## Glutathione S-transferase family protein (PA3855) in Pseudomonas aeruginosa [Q9HXF1]

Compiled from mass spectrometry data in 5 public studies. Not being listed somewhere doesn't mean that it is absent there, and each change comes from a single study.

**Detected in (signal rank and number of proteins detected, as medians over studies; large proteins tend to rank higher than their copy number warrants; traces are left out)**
cultured cells [rank 2100 of 3900 (3 studies, 1600 to 2300)]
cultured cells (Pseudomonas aeruginosa with Pseudomonas phage WCHPA-P1) [rank 2200 of 3400 (1 study)]

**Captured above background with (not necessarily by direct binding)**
probe-labelled, biotin-enriched proteins from Pseudomonas aeruginosa PAO1 cells | heme probe IW39 vs DMSO, cells grown in LB medium | 3.5-fold (n=4)
probe-labelled, biotin-enriched proteins from Pseudomonas aeruginosa PAO1 cells | heme probe IW39 vs DMSO, cells grown in minimal medium | 2.8-fold (n=4)